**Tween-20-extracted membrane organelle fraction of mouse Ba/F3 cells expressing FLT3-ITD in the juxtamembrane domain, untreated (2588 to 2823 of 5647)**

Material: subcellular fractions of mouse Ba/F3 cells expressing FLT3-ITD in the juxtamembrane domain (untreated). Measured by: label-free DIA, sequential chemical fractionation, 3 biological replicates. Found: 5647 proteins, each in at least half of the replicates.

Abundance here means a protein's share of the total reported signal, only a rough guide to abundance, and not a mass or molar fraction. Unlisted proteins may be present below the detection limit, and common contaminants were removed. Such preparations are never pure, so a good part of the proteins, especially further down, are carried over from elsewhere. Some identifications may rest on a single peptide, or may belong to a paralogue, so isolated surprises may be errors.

| rank | gene | protein name | amount (ppm) | seen in | known location |
| --- | --- | --- | --- | --- | --- |
| 2588 | Qsox2 | Sulfhydryl oxidase 2 | 34 | 2/3 | membrane |
| 2589 | 0610012G03Rik |  | 34 | 2/3 |  |
| 2590 | Fam45a |  | 34 | 3/3 |  |
| 2591 | Nit1 | Deaminated glutathione amidase | 34 | 3/3 | mitochondrion and cytoplasm |
| 2592 | Mdp1 | Magnesium-dependent phosphatase 1 | 34 | 3/3 |  |
| 2593 | Tiprl | TIP41-like protein | 34 | 3/3 | cytoplasm |
| 2594 | Tdp2 | Tyrosyl-DNA phosphodiesterase 2 | 34 | 3/3 | nucleus and pml body |
| 2595 | Cpsf3 | Cleavage and polyadenylation specificity factor subunit 3 | 34 | 3/3 | nucleus |
| 2596 | Atp6v1h | V-type proton ATPase subunit H | 34 | 3/3 | cytoplasmic vesicle and clathrin-coated vesicle membrane |
| 2597 | Bag5 | BAG family molecular chaperone regulator 5 | 34 | 3/3 |  |
| 2598 | Stxbp5 | Syntaxin-binding protein 5 | 34 | 3/3 | cytoplasm and cell membrane |
| 2599 | Cep55 | Centrosomal protein of 55 kDa | 34 | 3/3 | cytoplasm and cytoskeleton |
| 2600 | Pkn1 | Serine/threonine-protein kinase N1 | 34 | 3/3 | cytoplasm and nucleus |
| 2601 | Nbas |  | 34 | 3/3 |  |
| 2602 | Irak3 | Interleukin-1 receptor-associated kinase 3 | 34 | 3/3 | cytoplasm and nucleus |
| 2603 | Rnf185 | E3 ubiquitin-protein ligase RNF185 | 34 | 2/3 | mitochondrion and endoplasmic reticulum |
| 2604 | Smarce1 | SWI/SNF-related matrix-associated actin-dependent regulator of chromatin subfamily E member 1 | 34 | 3/3 | nucleus |
| 2605 | Hs2st1 | Heparan sulfate 2-O-sulfotransferase 1 | 34 | 2/3 | Golgi |
| 2606 | Nudcd1 | NudC domain-containing protein 1 | 34 | 3/3 | cytoplasm and nucleus |
| 2607 | Scpep1 | Retinoid-inducible serine carboxypeptidase | 34 | 3/3 | secreted |
| 2608 | Ap3b1 | AP-3 complex subunit beta-1 | 34 | 3/3 | cytoplasmic vesicle and clathrin-coated vesicle membrane |
| 2609 | Dis3 | Exosome complex exonuclease RRP44 | 34 | 3/3 | cytoplasm and nucleus |
| 2610 | Gpr107 | Protein GPR107 | 34 | 2/3 | cell membrane and Golgi |
| 2611 | Cherp | Calcium homeostasis endoplasmic reticulum protein | 34 | 3/3 | cytoplasm and perinuclear region |
| 2612 | Gtf2f1 | General transcription factor IIF subunit 1 | 33 | 3/3 | nucleus |
| 2613 | Ep400 | E1A-binding protein p400 | 33 | 2/3 | nucleus |
| 2614 | Zzef1 | Zinc finger ZZ-type and EF-hand domain-containing protein 1 | 33 | 3/3 |  |
| 2615 | Papss1 | Bifunctional 3'-phosphoadenosine 5'-phosphosulfate synthase 1 | 33 | 2/3 |  |
| 2616 | Tubal3 | Tubulin alpha chain-like 3 | 33 | 2/3 | cytoplasm and cytoskeleton |
| 2617 | Limd2 | LIM domain-containing protein 2 | 33 | 3/3 | cytoplasm and nucleus |
| 2618 | Zranb2 | Zinc finger Ran-binding domain-containing protein 2 | 33 | 3/3 | nucleus |
| 2619 | Pola1 | DNA polymerase alpha catalytic subunit | 33 | 3/3 | nucleus and cytoplasm |
| 2620 | Lonp2 | Lon protease homolog 2, peroxisomal | 33 | 3/3 | peroxisome |
| 2621 | Rnaseh2a | Ribonuclease H2 subunit A | 33 | 3/3 | nucleus |
| 2622 | Bsdc1 | BSD domain-containing protein 1 | 33 | 3/3 |  |
| 2623 | Zfyve1 | Zinc finger FYVE domain-containing protein 1 | 33 | 3/3 | Golgi and endoplasmic reticulum |
| 2624 | Pnpo | Pyridoxine-5'-phosphate oxidase | 33 | 3/3 |  |
| 2625 | Exosc10 | Exosome complex component 10 | 33 | 3/3 | cytoplasm and nucleus |
| 2626 | Rcc1l | RCC1-like G exchanging factor-like protein | 33 | 2/3 | mitochondrion |
| 2627 | Cyba | Cytochrome b-245 light chain | 33 | 3/3 | cell membrane |
| 2628 | Kif15 | Kinesin-like protein KIF15 | 33 | 3/3 | cytoplasm and cytoskeleton |
| 2629 | Pigt | GPI-anchor transamidase component PIGT | 33 | 3/3 | endoplasmic reticulum |
| 2630 | Stx8 | Syntaxin-8 | 33 | 3/3 | membrane |
| 2631 | Snx4 | Sorting nexin-4 | 33 | 3/3 | early endosome and early endosome membrane |
| 2632 | Golga4 | Golgin subfamily A member 4 | 33 | 3/3 | cytoplasm and Golgi |
| 2633 | Nars2 | Asparaginyl-tRNA synthetase | 33 | 2/3 | mitochondrion |
| 2634 | Acat2 | Acetyl-CoA acetyltransferase, cytosolic | 33 | 3/3 | cytoplasm and cytosol |
| 2635 | Tpm4 | Tropomyosin alpha-4 chain | 33 | 3/3 | cytoplasm and cytoskeleton |
| 2636 | Swi5 | DNA repair protein SWI5 homolog | 33 | 3/3 | nucleus |
| 2637 | Ndufb1 | NADH dehydrogenase [ubiquinone] 1 beta subcomplex subunit 1 | 33 | 2/3 | mitochondrion |
| 2638 | Ythdf2 | YTH domain-containing family protein 2 | 33 | 3/3 | cytoplasm and cytosol |
| 2639 | Dnajb6 | DnaJ homolog subfamily B member 6 | 33 | 3/3 | cytoplasm and perinuclear region |
| 2640 | Supt5h | Transcription elongation factor SPT5 | 33 | 3/3 | nucleus |
| 2641 | C1qtnf6 | Complement C1q tumor necrosis factor-related protein 6 | 33 | 3/3 | secreted |
| 2642 | Trmt1 | tRNA (guanine(26)-N(2))-dimethyltransferase | 33 | 2/3 | mitochondrion and nucleus |
| 2643 | Agfg1 | Arf-GAP domain and FG repeat-containing protein 1 | 33 | 3/3 | nucleus and cytoplasmic vesicle |
| 2644 | Mpi | Mannose-6-phosphate isomerase | 33 | 3/3 | cytoplasm |
| 2645 | Plekha2 | Pleckstrin homology domain-containing family A member 2 | 33 | 3/3 | cytoplasm and cell membrane |
| 2646 | C1rl | Complement C1r subcomponent-like protein | 33 | 3/3 | secreted |
| 2647 | Timm29 | Mitochondrial import inner membrane translocase subunit Tim29 | 33 | 2/3 | mitochondrion |
| 2648 | Tomm5 | Mitochondrial import receptor subunit TOM5 homolog | 33 | 2/3 | mitochondrion |
| 2649 | Arhgap17 | Rho GTPase-activating protein 17 | 33 | 3/3 | membrane and cytoplasm |
| 2650 | Adgb | Androglobin | 33 | 2/3 | cell projection and cilium |
| 2651 | Tm7sf3 | Transmembrane 7 superfamily member 3 | 33 | 3/3 | cell membrane |
| 2652 | Flt3 | Receptor-type tyrosine-protein kinase FLT3 | 33 | 3/3 | membrane and endoplasmic reticulum |
| 2653 | Brox | BRO1 domain-containing protein BROX | 33 | 3/3 | nucleus |
| 2654 | Ap2s1 | AP-2 complex subunit sigma | 33 | 3/3 | cell membrane and membrane |
| 2655 | Exosc4 | Exosome complex component RRP41 | 33 | 3/3 | cytoplasm and nucleus |
| 2656 | Ccdc25 | Coiled-coil domain-containing protein 25 | 33 | 3/3 | cell membrane and endomembrane system |
| 2657 | Dnajc15 | DnaJ homolog subfamily C member 15 | 33 | 2/3 | mitochondrion |
| 2658 | Cltb | Clathrin light chain B | 33 | 3/3 | cytoplasmic vesicle membrane and membrane |
| 2659 | Angpt1 | Angiopoietin-1 | 32 | 3/3 | secreted |
| 2660 | Tssc4 | U5 small nuclear ribonucleoprotein TSSC4 | 32 | 3/3 | nucleus and cytoplasm |
| 2661 | Naa10 | N-alpha-acetyltransferase 10 | 32 | 3/3 | cytoplasm and nucleus |
| 2662 | Dnajc11 | DnaJ homolog subfamily C member 11 | 32 | 2/3 | mitochondrion |
| 2663 | Cpa3 | Mast cell carboxypeptidase A | 32 | 3/3 | cytoplasmic vesicle and secretory vesicle |
| 2664 | Nup98 | Nuclear pore complex protein Nup98-Nup96 | 32 | 3/3 | nucleus and nuclear pore complex |
| 2665 | Tmem214 | Transmembrane protein 214 | 32 | 3/3 | endoplasmic reticulum |
| 2666 | Apaf1 | Apoptotic protease-activating factor 1 | 32 | 3/3 | cytoplasm |
| 2667 | Msmo1 | Methylsterol monooxygenase 1 | 32 | 3/3 | endoplasmic reticulum |
| 2668 | Aamp |  | 32 | 3/3 |  |
| 2669 | Pias4 | E3 SUMO-protein ligase PIAS4 | 32 | 3/3 | nucleus and pml body |
| 2670 | Uqcc2 | Ubiquinol-cytochrome c reductase complex assembly factor 2 | 32 | 2/3 | mitochondrion |
| 2671 | Tk1 | Thymidine kinase, cytosolic | 32 | 3/3 | cytoplasm |
| 2672 | Tubb3 | Tubulin beta-3 chain | 32 | 3/3 | cytoplasm and cytoskeleton |
| 2673 | Myh14 | Myosin-14 | 32 | 2/3 |  |
| 2674 | Naaa | N-acylethanolamine-hydrolyzing acid amidase | 32 | 3/3 | lysosome and membrane |
| 2675 | Nt5dc3 | 5'-nucleotidase domain-containing protein 3 | 32 | 2/3 |  |
| 2676 | Tarbp1 | tRNA (guanosine(18)-2'-O)-methyltransferase TARBP1 | 32 | 3/3 |  |
| 2677 | Chrac1 | Chromatin accessibility complex protein 1 | 32 | 3/3 | nucleus |
| 2678 | Crnkl1 | Crooked neck-like protein 1 | 32 | 3/3 | nucleus |
| 2679 | Nup88 | Nuclear pore complex protein Nup88 | 32 | 3/3 | nucleus and nuclear pore complex |
| 2680 | Thoc1 | THO complex subunit 1 | 32 | 3/3 | nucleus and nucleoplasm |
| 2681 | Gda | Guanine deaminase | 32 | 3/3 |  |
| 2682 | Sf3a2 | Splicing factor 3A subunit 2 | 32 | 3/3 | nucleus |
| 2683 | Nifk | MKI67 FHA domain-interacting nucleolar phosphoprotein | 32 | 3/3 | nucleus and nucleolus |
| 2684 | Bccip | BRCA2 and CDKN1A-interacting protein | 32 | 3/3 | nucleus and cytoplasm |
| 2685 | Pars2 | Probable proline--tRNA ligase, mitochondrial | 32 | 3/3 | mitochondrion |
| 2686 | Vps45 | Vacuolar protein sorting-associated protein 45 | 32 | 3/3 | Golgi and endosome membrane |
| 2687 | Ttyh3 | Protein tweety homolog 3 | 32 | 3/3 | cell membrane |
| 2688 | Mrps12 | Small ribosomal subunit protein uS12m | 32 | 2/3 | mitochondrion |
| 2689 | Flii | Protein flightless-1 homolog | 32 | 3/3 | nucleus and cytoplasm |
| 2690 | Lsm1 | U6 snRNA-associated Sm-like protein LSm1 | 32 | 3/3 | cytoplasm and p-body |
| 2691 | Wipi2 | WD repeat domain phosphoinositide-interacting protein 2 | 32 | 3/3 | preautophagosomal structure membrane |
| 2692 | Hmbs | Porphobilinogen deaminase | 31 | 3/3 | cytoplasm and cytosol |
| 2693 | Cog7 | Conserved oligomeric Golgi complex subunit 7 | 31 | 3/3 | Golgi |
| 2694 | Ptpn11 | Tyrosine-protein phosphatase non-receptor type 11 | 31 | 3/3 | cytoplasm |
| 2695 | Slc39a7 | Zinc transporter SLC39A7 | 31 | 2/3 | endoplasmic reticulum and Golgi |
| 2696 | Hip1 | Huntingtin-interacting protein 1 | 31 | 3/3 | cytoplasm and nucleus |
| 2697 | Fhl3 | Four and a half LIM domains protein 3 | 31 | 3/3 | nucleus and cytoplasm |
| 2698 | Osbpl9 | Oxysterol-binding protein-related protein 9 | 31 | 3/3 | late endosome membrane and Golgi |
| 2699 | Dohh | Deoxyhypusine hydroxylase | 31 | 3/3 |  |
| 2700 | Dnmbp | Dynamin-binding protein | 31 | 2/3 | cytoplasm and Golgi |
| 2701 | Cpsf4 | Cleavage and polyadenylation specificity factor subunit 4 | 31 | 3/3 | nucleus |
| 2702 | Dctn4 | Dynactin subunit 4 | 31 | 3/3 | cytoplasm and cytoskeleton |
| 2703 | Mapkbp1 | Mitogen-activated protein kinase-binding protein 1 | 31 | 3/3 | cytoplasm and nucleus |
| 2704 | Ndufaf5 | Arginine-hydroxylase NDUFAF5, mitochondrial | 31 | 2/3 | mitochondrion |
| 2705 | Timmdc1 | Complex I assembly factor TIMMDC1, mitochondrial | 31 | 2/3 | mitochondrion |
| 2706 | Smarcc1 | SWI/SNF complex subunit SMARCC1 | 31 | 3/3 | nucleus and cytoplasm |
| 2707 | Carnmt1 | Carnosine N-methyltransferase | 31 | 3/3 | cytoplasm and cytosol |
| 2708 | Larp4 | La-related protein 4 | 31 | 3/3 | cytoplasm and stress granule |
| 2709 | Pnn | Pinin | 31 | 3/3 | nucleus and cell junction |
| 2710 | Chaf1b | Chromatin assembly factor 1 subunit B | 31 | 3/3 | nucleus and cytoplasm |
| 2711 | Ipo11 | Importin-11 | 31 | 2/3 | cytoplasm and nucleus |
| 2712 | Rbx1 | E3 ubiquitin-protein ligase RBX1 | 31 | 3/3 | cytoplasm and nucleus |
| 2713 | Galnt6 | Polypeptide N-acetylgalactosaminyltransferase 6 | 31 | 3/3 | Golgi |
| 2714 | Tst | Thiosulfate sulfurtransferase | 31 | 2/3 | mitochondrion |
| 2715 | Chst12 | Carbohydrate sulfotransferase 12 | 31 | 2/3 | Golgi |
| 2716 | Mrpl42 | Large ribosomal subunit protein mL42 | 31 | 2/3 | mitochondrion |
| 2717 | Scamp4 | Secretory carrier-associated membrane protein 4 | 31 | 2/3 | membrane |
| 2718 | Aebp2 | Zinc finger protein AEBP2 | 31 | 3/3 | nucleus |
| 2719 | Ckap5 | Cytoskeleton-associated protein 5 | 31 | 3/3 | cytoplasm and cytoskeleton |
| 2720 | Fars2 | Phenylalanine--tRNA ligase, mitochondrial | 31 | 2/3 | mitochondrion |
| 2721 | Arhgap25 | Rho GTPase-activating protein 25 | 31 | 2/3 |  |
| 2722 | Trmt2a | tRNA (uracil-5-)-methyltransferase homolog A | 31 | 3/3 | cytoplasm and cytosol |
| 2723 | Lxn | Latexin | 31 | 3/3 | cytoplasm |
| 2724 | Erlin1 | Erlin-1 | 31 | 2/3 | endoplasmic reticulum |
| 2725 | Lsm14a | Protein LSM14 homolog A | 31 | 3/3 | cytoplasm and p-body |
| 2726 | Rcc1 | Regulator of chromosome condensation | 31 | 3/3 | nucleus and chromosome |
| 2727 | Dnm3 | Dynamin-3 | 31 | 3/3 | cytoplasm and cytoskeleton |
| 2728 | Cox14 | Cytochrome c oxidase assembly protein COX14 | 31 | 2/3 | mitochondrion |
| 2729 | Lcp2 | Lymphocyte cytosolic protein 2 | 31 | 3/3 | cytoplasm |
| 2730 | Ntpcr | Cancer-related nucleoside-triphosphatase homolog | 31 | 3/3 |  |
| 2731 | Rhbdd1 | Rhomboid-related protein 4 | 31 | 2/3 | endoplasmic reticulum and mitochondrion |
| 2732 | Slc7a11 | Cystine/glutamate transporter | 31 | 2/3 | cell membrane and cell projection |
| 2733 | Saal1 | Protein SAAL1 | 31 | 3/3 | nucleus |
| 2734 | Tjp2 | Tight junction protein 2 | 31 | 3/3 | cell junction and adherens junction |
| 2735 | Fam185a | Protein FAM185A | 31 | 2/3 |  |
| 2736 | Rbm5 | RNA-binding protein 5 | 31 | 3/3 | nucleus |
| 2737 | Nckap1l | Nck-associated protein 1-like | 31 | 3/3 | membrane and cytoplasm |
| 2738 | Ppox | Protoporphyrinogen oxidase | 31 | 2/3 | mitochondrion |
| 2739 | Gna13 | Guanine nucleotide-binding protein subunit alpha-13 | 31 | 3/3 | membrane and melanosome |
| 2740 | Btaf1 |  | 31 | 3/3 |  |
| 2741 | Cdkal1 | Threonylcarbamoyladenosine tRNA methylthiotransferase | 30 | 3/3 | endoplasmic reticulum |
| 2742 | Padi2 | Protein-arginine deiminase type-2 | 30 | 3/3 | cytoplasm |
| 2743 | Rdh13 | Retinol dehydrogenase 13 | 30 | 2/3 | mitochondrion |
| 2744 | Pds5a | Sister chromatid cohesion protein PDS5 homolog A | 30 | 3/3 | nucleus |
| 2745 | Mtnd5 | NADH-ubiquinone oxidoreductase chain 5 | 30 | 2/3 | mitochondrion |
| 2746 | Arhgap45 | Rho GTPase-activating protein 45 | 30 | 3/3 | cytoplasm and cell projection |
| 2747 | Pdxp | Chronophin | 30 | 3/3 | cytoplasm and cytosol |
| 2748 | Cmas | N-acylneuraminate cytidylyltransferase | 30 | 3/3 | nucleus |
| 2749 | Krtcap2 | Dolichyl-diphosphooligosaccharide--protein glycosyltransferase subunit KCP2 | 30 | 2/3 | endoplasmic reticulum |
| 2750 | Xpo7 | Exportin-7 | 30 | 3/3 | cytoplasm and nucleus |
| 2751 | Brk1 | Protein BRICK1 | 30 | 3/3 | cytoplasm and cytoskeleton |
| 2752 | Psmg2 | Proteasome assembly chaperone 2 | 30 | 3/3 | nucleus |
| 2753 | Ugdh | UDP-glucose 6-dehydrogenase | 30 | 2/3 |  |
| 2754 | Ipo9 | Importin-9 | 30 | 3/3 | cytoplasm and nucleus |
| 2755 | Brms1 | Breast cancer metastasis-suppressor 1 homolog | 30 | 2/3 | nucleus and cytoplasm |
| 2756 | Hdac6 | Protein deacetylase HDAC6 | 30 | 3/3 | cytoplasm and cytoskeleton |
| 2757 | Slc4a7 | Sodium bicarbonate cotransporter 3 | 30 | 3/3 | basolateral cell membrane and apical cell membrane |
| 2758 | Exosc2 | Exosome complex component RRP4 | 30 | 3/3 | cytoplasm and nucleus |
| 2759 | Tradd | Tumor necrosis factor receptor type 1-associated DEATH domain protein | 30 | 3/3 | nucleus and cytoplasm |
| 2760 | Lamtor4 | Ragulator complex protein LAMTOR4 | 30 | 3/3 | lysosome |
| 2761 | Serinc3 | Serine incorporator 3 | 30 | 2/3 | cell membrane and Golgi |
| 2762 | Gss | Glutathione synthetase | 30 | 2/3 |  |
| 2763 | Exosc1 | Exosome complex component CSL4 | 30 | 3/3 | nucleus and nucleolus |
| 2764 | Polr2h | DNA-directed RNA polymerases I, II, and III subunit RPABC3 | 30 | 3/3 | nucleus and nucleolus |
| 2765 | Thtpa | Thiamine-triphosphatase | 30 | 2/3 | cytoplasm |
| 2766 | Dnajc13 |  | 30 | 3/3 |  |
| 2767 | Crlf3 | Cytokine receptor-like factor 3 | 30 | 3/3 | cytoplasm |
| 2768 | Ces2c | Acylcarnitine hydrolase | 30 | 3/3 | microsome and endoplasmic reticulum |
| 2769 | Wdr82 | WD repeat-containing protein 82 | 30 | 3/3 | nucleus and chromosome |
| 2770 | Borcs5 | BLOC-1-related complex subunit 5 | 30 | 3/3 | lysosome |
| 2771 | Pxn | Paxillin | 30 | 3/3 | cytoplasm and cytoskeleton |
| 2772 | Myo1c | Unconventional myosin-Ic | 30 | 3/3 | cytoplasm and nucleus |
| 2773 | Srpra | Signal recognition particle receptor subunit alpha | 30 | 3/3 | endoplasmic reticulum |
| 2774 | Atg16l2 | Protein Atg16l2 | 30 | 2/3 | cytoplasm and cytosol |
| 2775 | Map2k2 | Dual specificity mitogen-activated protein kinase kinase 2 | 30 | 3/3 | cytoplasm and membrane |
| 2776 | Dao | D-amino-acid oxidase | 30 | 3/3 | peroxisome and cytoplasm |
| 2777 | Scarb2 | Lysosome membrane protein 2 | 30 | 3/3 | lysosome |
| 2778 | Fech | Ferrochelatase, mitochondrial | 30 | 2/3 | mitochondrion |
| 2779 | Tbc1d9b | TBC1 domain family member 9B | 30 | 3/3 | membrane |
| 2780 | Slc30a7 | Zinc transporter 7 | 30 | 2/3 | Golgi and cytoplasmic vesicle |
| 2781 | Rtf1 | RNA polymerase-associated protein RTF1 homolog | 30 | 3/3 | nucleus and nucleoplasm |
| 2782 | Pdia5 | Protein disulfide-isomerase A5 | 30 | 3/3 | endoplasmic reticulum |
| 2783 | Eif2b2 | Translation initiation factor eIF2B subunit beta | 30 | 3/3 | cytoplasm and cytosol |
| 2784 | Nme4 | Nucleoside diphosphate kinase, mitochondrial | 30 | 2/3 | mitochondrion |
| 2785 | Coq8a | Atypical kinase COQ8A, mitochondrial | 30 | 2/3 | mitochondrion |
| 2786 | Bysl | Bystin | 30 | 3/3 | cytoplasm and nucleus |
| 2787 | Oas1a | 2'-5'-oligoadenylate synthase 1A | 30 | 3/3 | cytoplasm and mitochondrion |
| 2788 | Dcaf7 | DDB1- and CUL4-associated factor 7 | 30 | 3/3 | cytoplasm and nucleus |
| 2789 | Pip4p2 | Type 2 phosphatidylinositol 4,5-bisphosphate 4-phosphatase | 30 | 2/3 | late endosome membrane and lysosome |
| 2790 | Rfx5 | DNA-binding protein Rfx5 | 29 | 3/3 | nucleus |
| 2791 | Nup58 | Nucleoporin p58/p45 | 29 | 3/3 | nucleus and nuclear pore complex |
| 2792 | Elmo1 | Engulfment and cell motility protein 1 | 29 | 3/3 | cytoplasm and cell membrane |
| 2793 | Rfc3 | Replication factor C subunit 3 | 29 | 3/3 | nucleus |
| 2794 | Hirip3 | HIRA-interacting protein 3 | 29 | 3/3 | nucleus |
| 2795 | Chchd4 | Mitochondrial intermembrane space import and assembly protein 40 | 29 | 3/3 | mitochondrion |
| 2796 | Sipa1l1 | Signal-induced proliferation-associated 1-like protein 1 | 29 | 3/3 | cytoplasm and cytoskeleton |
| 2797 | Map2k4 | Dual specificity mitogen-activated protein kinase kinase 4 | 29 | 3/3 | cytoplasm and nucleus |
| 2798 | Retreg1 | Reticulophagy regulator 1 | 29 | 3/3 | Golgi and endoplasmic reticulum |
| 2799 | Gnl1 | Guanine nucleotide-binding protein-like 1 | 29 | 2/3 |  |
| 2800 | Ciao1 | Probable cytosolic iron-sulfur protein assembly protein CIAO1 | 29 | 3/3 | cytoplasm |
| 2801 | Usp15 | Ubiquitin carboxyl-terminal hydrolase 15 | 29 | 3/3 | cytoplasm and nucleus |
| 2802 | Yif1b | Protein YIF1B | 29 | 2/3 | endoplasmic reticulum and Golgi |
| 2803 | Rgs19 | Regulator of G-protein signaling 19 | 29 | 3/3 | membrane |
| 2804 | Cog3 | Conserved oligomeric Golgi complex subunit 3 | 29 | 3/3 | Golgi |
| 2805 | Mical1 | [F-actin]-monooxygenase MICAL1 | 29 | 3/3 | cytoplasm and cytoskeleton |
| 2806 | Znf593 | Zinc finger protein 593 | 29 | 3/3 | nucleus and nucleolus |
| 2807 | Parn | Poly(A)-specific ribonuclease PARN | 29 | 3/3 | nucleus and cytoplasm |
| 2808 | Cdc123 | Translation initiation factor eIF2 assembly protein | 29 | 3/3 | cytoplasm |
| 2809 | Snapc4 | snRNA-activating protein complex subunit 4 | 29 | 2/3 | nucleus |
| 2810 | Gpatch1 | G patch domain-containing protein 1 | 29 | 3/3 |  |
| 2811 | Mmab | Corrinoid adenosyltransferase MMAB | 29 | 2/3 | mitochondrion |
| 2812 | Gdpd1 | Lysophospholipase D GDPD1 | 29 | 3/3 | cytoplasm and membrane |
| 2813 | Zc3h4 | Zinc finger CCCH domain-containing protein 4 | 29 | 3/3 | chromosome |
| 2814 | Abraxas2 | BRISC complex subunit Abraxas 2 | 29 | 3/3 | cytoplasm and nucleus |
| 2815 | Dusp3 | Dual specificity protein phosphatase 3 | 29 | 3/3 | nucleus and cytoplasm |
| 2816 | Strn4 | Striatin-4 | 29 | 3/3 | cytoplasm and membrane |
| 2817 | Elf1 | ETS-related transcription factor Elf-1 | 29 | 3/3 | nucleus |
| 2818 | Rnf181 | E3 ubiquitin-protein ligase RNF181 | 29 | 3/3 |  |
| 2819 | Nxf1 | Nuclear RNA export factor 1 | 29 | 3/3 | nucleus and nucleoplasm |
| 2820 | Vta1 | Vacuolar protein sorting-associated protein VTA1 homolog | 29 | 3/3 | cytoplasm and endosome membrane |
| 2821 | Creb1 | Cyclic AMP-responsive element-binding protein 1 | 29 | 3/3 | nucleus |
| 2822 | Edc4 | Enhancer of mRNA-decapping protein 4 | 29 | 3/3 | cytoplasm and p-body |
| 2823 | Fbxo22 | F-box only protein 22 | 29 | 2/3 | cytoplasm and myofibril |